== Mus musculus Vacuolar protein sorting-associated protein 51 homolog (Vps51) ==

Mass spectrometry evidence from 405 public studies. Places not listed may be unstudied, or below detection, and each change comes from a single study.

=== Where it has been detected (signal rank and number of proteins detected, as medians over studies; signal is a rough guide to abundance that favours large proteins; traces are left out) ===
γδT17 cells — no. 200 of 6100 (1 study)
nucleus accumbens — no. 840 of 5400 (1 study)
blood myeloid cells — no. 1200 of 6000 (1 study)
hippocampal CA pyramidal cell layer — no. 940 of 3800 (1 study)
cortical neurons (Mus musculus with West Nile virus) — no. 1100 of 4800 (1 study)
corpus callosum — no. 1200 of 5100 (2 studies, 1000 to 1300)
midbrain — no. 1200 of 5100 (1 study)
muscle — no. 970 of 3500 (1 study)
thalamus — no. 1600 of 8800 (1 study)
hippocampal neurons — no. 1500 of 7300 (2 studies, 1200 to 1700)
dorsal root ganglion — no. 1700 of 7900 (3 studies, 1200 to 3000)
striatum — no. 1500 of 5700 (7 studies, 960 to 2000)
pancreatic cancer cells — no. 1700 of 7100 (1 study)
distal colon — no. 1600 of 6000 (1 study)
N9 microglia — no. 1600 of 6300 (1 study)
proximal colon — no. 1600 of 5900 (1 study)
glomeruli — no. 2000 of 9700 (1 study)
dentate gyrus granule cell layer — no. 1300 of 3700 (1 study)
forebrain excitatory neurons — no. 1400 of 4700 (1 study)
primary neurons — no. 2000 of 9200 (1 study)
hippocampus — no. 1500 of 4400 (38 studies, middle half 1300 to 2100)
prefrontal cortex — no. 1700 of 5600 (4 studies, 740 to 2400)
NSC-34 cells — no. 1800 of 6300 (1 study)
brain — no. 1600 of 5400 (39 studies, middle half 1300 to 1900)
ileum — no. 1800 of 6100 (1 study)
cortex — no. 1700 of 5400 (2 studies, 1400 to 1900)
alveolar macrophages — no. 1400 of 4000 (1 study)
peripheral nerve — no. 1200 of 2900 (1 study)
cortical neurons — no. 1700 of 5200 (8 studies, middle half 1400 to 2100)
podocytes — no. 2000 of 7400 (1 study)
olfactory bulb — no. 1700 of 5200 (2 studies, 1400 to 2100)
preosteoclasts — no. 1800 of 5600 (1 study)
frontal cortex — no. 1800 of 5400 (2 studies, 1700 to 1800)
forebrain — no. 2100 of 7600 (1 study)
hypothalamus — no. 1900 of 6200 (6 studies, 1100 to 2400)
spermatocytes — no. 2100 of 7000 (1 study)
late 1-cell embryo — no. 1800 of 5200 (2 studies, 1400 to 2200)
fibroblasts — no. 2200 of 7900 (1 study)
cerebral cortex — no. 1800 of 5000 (13 studies, middle half 1300 to 2300)
intestinal epithelial cells — no. 2200 of 7300 (1 study)
mini-oocytes — no. 2000 of 6000 (1 study)
hippocampal graft (Homo sapiens with Mus musculus) — no. 2200 of 7600 (1 study)
cortical astrocytes — no. 2100 of 6500 (1 study)
immortalized macrophages — no. 1800 of 4900 (1 study)
dentate gyrus — no. 1600 of 3800 (2 studies, 1500 to 1700)
MH22a cells — no. 2100 of 6300 (1 study)
late 2-cell embryo — no. 1900 of 5200 (2 studies, 1500 to 2300)
AML12 cells — no. 2000 of 5800 (2 studies, 1400 to 2700)
cultured hippocampal neurons — no. 1800 of 4400 (1 study)
MII oocytes — no. 2000 of 5200 (2 studies, 1700 to 2200)
cancer-associated fibroblasts — no. 2100 of 5500 (1 study)
activated B cells — no. 2500 of 7800 (2 studies, 2200 to 2700)
somites — no. 2400 of 7500 (1 study)
anterior presomitic mesoderm — no. 2500 of 7500 (1 study)
oocytes — no. 2000 of 4700 (2 studies, 1800 to 2200)
AML cells — no. 2200 of 5600 (1 study)
IMG microglial cells — no. 2600 of 7700 (2 studies, 2200 to 2900)
cultured microglia — no. 2500 of 7000 (1 study)
E0771 cells — no. 2300 of 6000 (1 study)
cerebellum — no. 2300 of 6000 (7 studies, 1500 to 3700)
bone marrow-derived macrophages — no. 2400 of 6200 (7 studies, 1500 to 2800)
brain endothelial cells — no. 2600 of 7200 (1 study)
naive CD4+ T cells — no. 1900 of 4200 (2 studies, 1900 to 2000)
full-grown oocytes — no. 2000 of 4200 (1 study)
cortico-hippocampal neurons — no. 1900 of 3800 (1 study)
MutuDC cells — no. 2400 of 6400 (1 study)
bone marrow monocytes — no. 2000 of 4100 (1 study)
liver endothelial cells — no. 2000 of 4100 (1 study)
sciatic nerve — no. 2500 of 6700 (4 studies, 1100 to 3700)
pancreas — no. 2700 of 7400 (2 studies, 2200 to 3200)
medial prefrontal cortex — no. 1500 of 2400 (1 study)
B16-F10 cells — no. 2700 of 7400 (1 study)
iKras PDAC cells — no. 2300 of 5100 (1 study)
posterior presomitic mesoderm — no. 2700 of 7400 (1 study)
LM3 cells — no. 2400 of 5800 (1 study)
B cells — no. 2600 of 6800 (2 studies, 2400 to 2800)
BV-2 cells — no. 2500 of 6200 (3 studies, 1000 to 4000)
colon epithelial cells — no. 2700 of 6800 (3 studies, 2300 to 3200)
retina — no. 2400 of 5400 (6 studies, 1100 to 3400)
kidney glomerulus — no. 3000 of 8800 (1 study)
liver sinusoidal endothelial cells — no. 2600 of 6500 (1 study)
cortical cultures — no. 2100 of 4200 (1 study)
paw skin — no. 2700 of 6900 (2 studies, 2300 to 3100)
MIN6 cells — no. 2500 of 5600 (2 studies, 1600 to 3300)
pancreatic islets — no. 2800 of 7200 (4 studies, 1600 to 3000)
peritoneal macrophages — no. 2700 of 6800 (1 study)
ventral tegmental area — no. 1900 of 3200 (1 study)
C2C12 cells — no. 2600 of 6100 (2 studies, 2300 to 2900)
astrocytes — no. 2800 of 6800 (2 studies, 2000 to 3600)
gastric epithelial cells — no. 2300 of 4400 (1 study)
B16 cells — no. 2600 of 5600 (1 study)
spinal cord macrophages — no. 3200 of 8400 (1 study)
BMA3.1A7 cells — no. 2600 of 5500 (1 study)
colon — no. 3200 of 8200 (4 studies, 1800 to 5600)
gonadal white adipocytes — no. 3000 of 7600 (1 study)
embryo — no. 2600 of 5400 (2 studies, 1900 to 3200)
neural retina — no. 2800 of 6200 (2 studies, 2600 to 2900)
bEnd.3 cells — no. 2600 of 5300 (2 studies, 2400 to 2800)
submandibular gland — no. 2200 of 3900 (1 study)
blood progenitor cells — no. 3300 of 8300 (1 study)
mIMCD3 cells — no. 2700 of 5400 (1 study)
skin fibroblasts — no. 2600 of 5400 (1 study)
C2C12 myotubes — no. 2700 of 5400 (2 studies, 1400 to 3900)
cortical cultures (Mus musculus with Human alphaherpesvirus 1) — no. 2300 of 4100 (1 study)
kidney — no. 2800 of 5900 (17 studies, middle half 2600 to 3400)
spermatogonia — no. 2900 of 5900 (2 studies, 2800 to 2900)
sperm — no. 2500 of 4600 (2 studies, 2000 to 3000)
RAW264.7 cells — no. 2700 of 5300 (3 studies, 2400 to 3000)
bone marrow — no. 3300 of 7600 (2 studies, 3100 to 3400)
pericytes — no. 2600 of 5000 (1 study)
lung tumor — no. 2600 of 5000 (2 studies, 2400 to 2900)
embryo head — no. 3300 of 7400 (1 study)
Th2 cells — no. 3200 of 7200 (2 studies, 3100 to 3300)
round spermatids — no. 3000 of 6100 (2 studies, 2700 to 3200)
immortalized bone marrow-derived macrophages — no. 2700 of 5100 (3 studies, 2200 to 2800)
Paneth cells (Mus musculus with Salmonella enterica) — no. 2600 of 4600 (1 study)
inhibitory forebrain neurons — no. 2400 of 3800 (1 study)
embryonic cerebral cortex — no. 3000 of 6200 (2 studies, 2300 to 3700)
thoracic aorta — no. 3400 of 7900 (1 study)
cytotoxic T cells — no. 3100 of 6600 (5 studies, 3000 to 3500)
quadriceps muscle — no. 2200 of 3100 (1 study)
bone marrow neutrophils — no. 2500 of 4200 (1 study)
stomach — no. 3400 of 7700 (3 studies, 3100 to 4600)
lung — no. 3400 of 7400 (8 studies, middle half 3200 to 4100)
Paneth cells — no. 2700 of 4600 (1 study)
embryonic fibroblasts — no. 3200 of 6800 (12 studies, middle half 2800 to 3500)
activated CD4+ T cells — no. 2700 of 4600 (2 studies, 2500 to 2900)
subcutaneous adipose tissue — no. 3700 of 8700 (1 study)
Neuro-2a cells — no. 3400 of 7200 (2 studies, 2800 to 4000)
sublingual gland — no. 2500 of 3900 (1 study)
testis — no. 3500 of 7800 (4 studies, 2300 to 6300)
neocortex — no. 2900 of 5100 (1 study)
microglia — no. 3200 of 6300 (7 studies, 2200 to 3800)
embryonic stem cells — no. 3200 of 6000 (10 studies, middle half 2900 to 3500)
spleen B cells — no. 3100 of 5900 (2 studies, 3000 to 3200)
thymus — no. 3600 of 7900 (2 studies, 3300 to 3900)
spleen — no. 3700 of 8100 (7 studies, 3000 to 5300)
splenic red pulp macrophages — no. 3300 of 6400 (1 study)
glomerulus — no. 3300 of 6300 (3 studies, 2600 to 3600)
reprogrammed hepatocytes — no. 2500 of 3800 (1 study)
intestinal crypts — no. 2500 of 3800 (2 studies, 2300 to 2800)
forearm bone — no. 3300 of 6400 (1 study)
visceral adipose tissue — no. 3900 of 8700 (1 study)
spinal cord stem cell cultures — no. 2900 of 4900 (1 study)
muscle stem cells — no. 3500 of 6900 (1 study)
heart — no. 3200 of 5900 (5 studies, 2300 to 4700)
lung neutrophils — no. 2700 of 4200 (1 study)
J774A.1 cells — no. 3200 of 5900 (1 study)
pancreatic cancer organoids — no. 3100 of 5100 (1 study)
epididymal white adipose tissue — no. 3400 of 6200 (3 studies, 2800 to 3800)
liver — no. 3400 of 6200 (30 studies, middle half 2700 to 3600)
brown adipose tissue — no. 3200 of 5400 (4 studies, 3100 to 4300)
large intestine — no. 3700 of 7300 (1 study)
T-cell blasts — no. 2800 of 4100 (1 study)
nucleus pulposus — no. 2800 of 4300 (1 study)
colon (Mus musculus with Citrobacter rodentium) — no. 3000 of 4700 (1 study)
bone marrow inflammatory monocytes — no. 3600 of 6700 (1 study)
head — no. 3400 of 5800 (1 study)
hepatoma cells — no. 4100 of 8600 (1 study)
Ba/F3 cells — no. 3300 of 5300 (2 studies, 3000 to 3500)
peritoneal mast cells — no. 3100 of 4700 (1 study)
spinal cord neural stem cells — no. 3400 of 5400 (1 study)
calvaria — no. 3100 of 4600 (1 study)
CD8+ T cells — no. 3800 of 6800 (9 studies, middle half 3500 to 4500)
calvarial osteoblasts — no. 3200 of 4800 (1 study)
gastruloids — no. 3300 of 5000 (1 study)
NIH-3T3 cells — no. 3400 of 5300 (6 studies, 1800 to 4300)
macrophages — no. 3500 of 5500 (2 studies, 3400 to 3500)
hepatocytes — no. 4100 of 7700 (2 studies, 3400 to 4800)
mast cells — no. 3800 of 6600 (1 study)
small cell lung cancer cells — no. 3500 of 5700 (1 study)
ovary — no. 3900 of 6900 (2 studies, 3400 to 4400)
adipose tissue — no. 3800 of 6500 (1 study)
subcutaneous white adipose tissue — no. 3700 of 6100 (3 studies, 2800 to 3800)
lung adenocarcinoma cells — no. 3500 of 5500 (1 study)
small intestine — no. 3900 of 6900 (1 study)
femur — no. 3700 of 6200 (1 study)
CD4+ T cells — no. 4000 of 7100 (6 studies, 2700 to 4700)
heart left ventricle — no. 3400 of 5100 (2 studies, 3300 to 3500)
primary myoblasts — no. 3700 of 6000 (1 study)
intestine — no. 4300 of 7800 (2 studies, 3400 to 5200)
T cells — no. 4200 of 7400 (1 study)
lung fibroblasts — no. 4100 of 7100 (1 study)
gonadal adipose tissue — no. 4000 of 6400 (1 study)
lymph node T cells — no. 4200 of 7000 (1 study)
pelvis — no. 4100 of 6100 (1 study)
Hepa 1-6 cells — no. 4600 of 7800 (1 study)
kidney tubules — no. 4300 of 6600 (1 study)
colon epithelium (Mus musculus with Citrobacter rodentium) — no. 4200 of 6300 (1 study)
Th17 cells — no. 4200 of 6000 (1 study)
tenocytes — no. 4200 of 6200 (1 study)
cardiac outflow tract — no. 4300 of 6200 (1 study)
pluripotent stem cells — no. 4800 of 7000 (1 study)

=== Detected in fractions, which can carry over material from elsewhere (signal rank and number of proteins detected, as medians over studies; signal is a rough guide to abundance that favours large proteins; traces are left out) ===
striatum, synaptosomes — no. 1000 of 7800 (1 study)
brain endothelial cells, extracellular vesicles — no. 830 of 4900 (1 study)
cerebral cortex, synaptoneurosomes — no. 1300 of 8600 (1 study)
dermal microvascular endothelial cells, extracellular vesicles — no. 810 of 3300 (1 study)
hippocampus, FACS-sorted mossy fiber synaptosomes — no. 730 of 2400 (1 study)
cerebral cortex, cytosol — no. 1400 of 8200 (1 study)
hippocampus, cytosol — no. 1300 of 7800 (1 study)
cerebral cortex, synaptosomes — no. 1400 of 8100 (1 study)
hippocampus, synaptosomes — no. 1400 of 6600 (2 studies, 1400 to 1500)
brain, membranes — no. 1300 of 4600 (1 study)
bone marrow, membranes — no. 2300 of 8900 (1 study)

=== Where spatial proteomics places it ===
cytoplasm (UniProt gives Golgi and recycling endosome) — liver

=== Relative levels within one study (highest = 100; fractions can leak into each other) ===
brain 100, kidney 60, liver 43
brain 100, kidney 70, liver 49
brain 100, spleen 42, stomach 42, bone marrow 39, down to liver 23
paw skin 100, dorsal spinal cord 95, dorsal root ganglion 73, sciatic nerve 48
fractions of 4T1 cells: motile vesicles 100, large extracellular vesicles 61, small extracellular vesicles 45, blebbisomes 43, down to 2800 g pellet 37

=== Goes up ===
day 3 vs day 0 of reprogramming, wild-type, in mouse embryonic fibroblasts and early iPSC colonies during reprogramming with Yamanaka factors: 1.8x (n=3)
day 3 vs day 0 of reprogramming, CYLD-deficient, in mouse embryonic fibroblasts and early iPSC colonies during reprogramming with Yamanaka factors: 2x (n=3)
LPS (6 h) vs untreated, in MARCKS knockout cells, in immortalized mouse macrophages with CRISPR MARCKS knockout: 2.3x (n=3)
Ndufs4 knockout vs non-targeting control, in allograft tumors of mouse melanoma cells grown in C57BL/6 mice: 1.4x (n=4)

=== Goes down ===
Lamp2a knockout vs wild type, in cortex and hippocampus of mouse brain: 1.6x (n=3)
wild-type C. rodentium-attached cells (6 dpi) vs uninfected, in EpCAM+ colonic epithelial cells sorted from distal colon of C57BL/6 mice: 1.9x (n=3)
CRM12 C. rodentium-attached cells (6 dpi) vs uninfected, in EpCAM+ colonic epithelial cells sorted from distal colon of C57BL/6 mice: 1.8x (n=3)
CYLD-deficient vs wild-type, day 4 of reprogramming, in mouse embryonic fibroblasts and early iPSC colonies during reprogramming with Yamanaka factors: 1.6x (n=3)
48 h of epiblast-like cell induction vs untreated, in mouse embryonic stem cells (E14TG2a) differentiated towards epiblast-like cells: 1.6x (n=4)
2iL to serum/LIF for 3 days vs 2iL, in mouse E14Tg2a embryonic stem cells: 1.7x (n=3)
IgE and IL-4 vs untreated, in cultured primary mouse mast cells: 1.8x (n=4)
valinomycin vs vehicle, in mouse NIH-3T3 fibroblasts: quantified only in DMSO control (n=3)

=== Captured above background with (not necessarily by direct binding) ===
TGOLN BioID pull-down vs luciferase BioID control, in BioID streptavidin pull-downs from cultured mouse cortical neurons: 3.3x (n=3)
gamma1-COP-ultraID pull-down vs Ago2-ultraID pull-down, mock-treated, in streptavidin pull-downs from mouse P19 cells expressing gamma1-COP-ultraID vs streptavidin pull-downs from mouse P19 cells expressing ultraID-Ago2: quantified only in gamma1-COP mock (n=3)
R3 peptide pull-down vs A3 control peptide pull-down, in pull-downs with biotinylated peptides from sciatic nerve axoplasm of mice: quantified only in R3 peptide (n=3)

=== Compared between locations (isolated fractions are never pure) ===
MoVes vs small EVs, in extracellular vesicles from mouse 4T1 breast cancer cells: 2.5x higher (n=3)
brain capillary fraction vs whole brain lysate, in Mus musculus: 2.5x lower (n=4)
isolated brain endothelial cells vs full brain tissue, in Mus musculus: 3.8x lower (n=4)
cerebellum vs frontal cortex, in Mus musculus: 1.6x lower (n=8)
kidney vs brain, in Mus musculus: 1.7x lower (n=2)
kidney vs brain, in Mus musculus: 1.5x lower (n=2)
liver vs brain, in Mus musculus: 2.3x lower (n=2)
liver vs brain, in Mus musculus: 2.1x lower (n=2)

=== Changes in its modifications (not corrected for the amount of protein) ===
S18 phosphorylation (Q3UVL4): 72 h of epiblast-like cell induction vs untreated, in mouse embryonic stem cells (E14TG2a) differentiated towards epiblast-like cells: 1.8x lower (n=4)
S652 phosphorylation (Q3UVL4): high KCl (56 mM, 5 min) vs low KCl (5.6 mM, 5 min), in cultured hippocampal neurons from mouse embryos (DIV21): 1.8x lower (n=4)
T665 phosphorylation (Q3UVL4): high KCl (56 mM, 5 min) vs low KCl (5.6 mM, 5 min), in cultured hippocampal neurons from mouse embryos (DIV21): 1.7x lower (n=4)